# Probable short-chain dehydrogenase (PA3427), Pseudomonas aeruginosa [Q9HYH8]

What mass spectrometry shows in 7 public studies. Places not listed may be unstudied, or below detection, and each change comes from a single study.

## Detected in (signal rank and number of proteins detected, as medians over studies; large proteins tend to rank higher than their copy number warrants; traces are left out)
- cultured cells (Pseudomonas aeruginosa with Pseudomonas phage phiKZ): rank 820 of 2700 (1 study)
- cultured cells: rank 1600 of 3800 (5 studies, 1300 to 1900)
- cultured cells (Pseudomonas aeruginosa with Pseudomonas phage WCHPA-P1): rank 1600 of 3400 (1 study)

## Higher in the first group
- Pseudomonas aeruginosa cultured in LB medium to early stationary phase | oxaborole-resistant mutant 10 vs wild type | 1.6-fold (n=4)